## Saccharomyces cerevisiae HST1, NAD-dependent protein deacetylase HST1

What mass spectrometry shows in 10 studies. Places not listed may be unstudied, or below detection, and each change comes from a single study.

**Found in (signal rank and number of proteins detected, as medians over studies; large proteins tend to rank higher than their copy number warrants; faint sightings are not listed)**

- cultured cells — no. 2400 of 4000 (5 studies, 2000 to 3300)

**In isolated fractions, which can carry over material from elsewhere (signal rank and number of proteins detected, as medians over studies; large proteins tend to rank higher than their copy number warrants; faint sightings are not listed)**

- cultured cells, chromatin — no. 720 of 4600 (1 study)

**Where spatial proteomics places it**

- nucleus — yeast cells

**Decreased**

- Zeocin vs untreated, in wild-type cells — chromatin fraction of alpha-factor G1-arrested Saccharomyces cerevisiae cells — 2.1× (n=3)
- oleate vs glucose as carbon source — whole cells of Saccharomyces cerevisiae strain BY4741 — 1.9× (n=4)
- prior heat shock vs no heat shock, 1 h glucose starvation — haploid Saccharomyces cerevisiae cells grown in SCD medium — 1.9× (n=4)

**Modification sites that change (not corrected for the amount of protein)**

- S137 phosphorylation (P53685): starvation vs exponential growth — Saccharomyces cerevisiae BY4741 cells — 38× higher (n=2)